Ras-related protein Rab-1B (RAB1B), Bos taurus

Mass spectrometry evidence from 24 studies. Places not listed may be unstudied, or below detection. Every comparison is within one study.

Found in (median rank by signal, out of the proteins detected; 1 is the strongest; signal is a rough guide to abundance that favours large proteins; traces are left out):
- granulosa cells: rank 49 of 4100 (1 study)
- submandibular gland: rank 66 of 3100 (1 study)
- myoblasts: rank 82 of 4800 (1 study)
- anterior pituitary: rank 140 of 3800 (1 study)
- embryo: rank 130 of 1700 (1 study)
- 4-6 cell embryo: rank 130 of 1600 (1 study)
- 8-12 cell embryo: rank 130 of 1600 (1 study)
- milk somatic cells: rank 200 of 1500 (1 study)
- MDBK cells: rank 330 of 3100 (1 study)
- MDBK cells (Bos taurus with Caprine alphaherpesvirus 1): rank 340 of 3100 (1 study)
- blastocyst: rank 440 of 2000 (1 study)
- oocytes: rank 260 of 560 (1 study)
- cumulus cells: rank 600 of 2100 (1 study)
- kidney: rank 1000 of 5200 (1 study)
- peripheral blood lymphocytes: rank 780 of 1900 (1 study)
- cerebral cortex: rank 760 of 1200 (1 study)
- sperm: rank 1000 of 1700 (3 studies, 480 to 1100)
- corpus luteum: rank 1000 of 1700 (1 study)
- rumen epithelium: rank 1800 of 3000 (1 study)
- testis: rank 2400 of 4400 (1 study)

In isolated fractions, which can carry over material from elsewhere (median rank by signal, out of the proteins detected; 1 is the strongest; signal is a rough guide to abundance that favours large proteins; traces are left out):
- retinal rod outer segment discs, membranes: rank 29 of 380 (1 study)
- rod outer segments, membranes: rank 130 of 2900 (1 study)
- blood serum, filter-retained particles: rank 99 of 1100 (1 study)
- infant formula, extracellular vesicles: rank 68 of 480 (1 study)
- seminal plasma, extracellular vesicles: rank 230 of 1800 (1 study)
- oviduct, decellularized extracellular matrix: rank 270 of 2500 (1 study)
- endometrium, decellularized extracellular matrix: rank 300 of 1900 (1 study)
- ovarian medulla, decellularized extracellular matrix: rank 350 of 2200 (1 study)
- ovarian cortex, decellularized extracellular matrix: rank 350 of 1900 (1 study)

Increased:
- pregnancy month >7 vs month 1-2, in corpus luteum of German Fleckvieh dairy cows: 1.9x (n=8)

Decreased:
- blastocyst vs 8-12 cell stage, in pools of 4 in vivo-developed embryos from Holstein donor cows: 2.5x (n=4)